**PIGU (Uncharacterized protein) in Gallus gallus [A0A3Q3ADU0]**

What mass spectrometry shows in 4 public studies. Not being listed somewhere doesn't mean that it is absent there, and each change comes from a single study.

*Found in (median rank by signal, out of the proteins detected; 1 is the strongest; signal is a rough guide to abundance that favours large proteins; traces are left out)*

  liver	#3000 of 5300 (1 study)
  chondrogenic micromass culture	#3700 of 5900 (1 study)
  brain	#3800 of 6300 (1 study)

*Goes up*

  chondrogenic micromass cultures from chicken embryonic limb bud chondroprogenitor cells | day 15 vs day 1 of chondrogenic culture | 1.6× (n=3)
  chondrogenic micromass cultures from chicken embryonic limb bud chondroprogenitor cells | day 6 vs day 1 of chondrogenic culture | 1.6× (n=3)

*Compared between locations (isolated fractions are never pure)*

  Gallus gallus embryo cells | migrasomes (collagen) vs cell body | 4.1× higher (n=3)